**Major facilitator superfamily domain-containing protein 4A (Mfsd4a), Rattus norvegicus**

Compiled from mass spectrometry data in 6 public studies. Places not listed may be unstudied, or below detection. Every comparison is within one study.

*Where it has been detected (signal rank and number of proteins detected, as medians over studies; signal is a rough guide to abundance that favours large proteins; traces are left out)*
hippocampus	#3100 of 6800 (4 studies, 2600 to 4700)
medial prefrontal cortex	#2900 of 4500 (1 study)
frontal cortex	#4300 of 6700 (1 study)

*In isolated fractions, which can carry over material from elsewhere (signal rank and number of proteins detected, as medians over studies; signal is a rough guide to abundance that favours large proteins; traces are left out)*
brain, synaptic vesicles	#200 of 3200 (1 study)